Title: Metabolites identified in stromatolite substrate cores from a South African coastal barrage pool (positive-mode LC-MS/MS)

Stromatolites are layered, mineral-rich structures built up by microbial mats, chiefly photosynthetic cyanobacteria together with diatoms and other microbes. Substrate cores were taken from stromatolites in a barrage pool at Schoenmakerskop, near Port Elizabeth, South Africa, at flagged positions across the pool over two days. Extracts were analysed by untargeted reversed-phase LC-MS/MS, and compounds were named by matching their fragment spectra to reference libraries.

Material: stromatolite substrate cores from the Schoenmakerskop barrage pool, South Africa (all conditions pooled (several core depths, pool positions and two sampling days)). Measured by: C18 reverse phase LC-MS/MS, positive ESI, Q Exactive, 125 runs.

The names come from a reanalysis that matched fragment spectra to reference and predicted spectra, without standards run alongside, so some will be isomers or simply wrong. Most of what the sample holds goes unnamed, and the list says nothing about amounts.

compound,runs found in
Fucoxanthin,114/125
Canthaxanthin,79/125
Loliolide,38/125
Ergothioneine,23/125
gamma-Glutamylmethionine,19/125
CAR 2:0,18/125
Pantothenic acid,15/125
Dihydroactinidiolide,14/125
"N,N'-Diacetylputrescine",8/125

Photosynthetic pigments lead the list: fucoxanthin is the main light-harvesting carotenoid of diatoms and brown algae, and canthaxanthin is a ketocarotenoid made by cyanobacteria and microalgae. Loliolide and dihydroactinidiolide are known breakdown products of carotenoids and fit a pigment-rich mat. Ergothioneine is synthesised by cyanobacteria and fungi but not by animals, so it most likely comes from the mat community itself.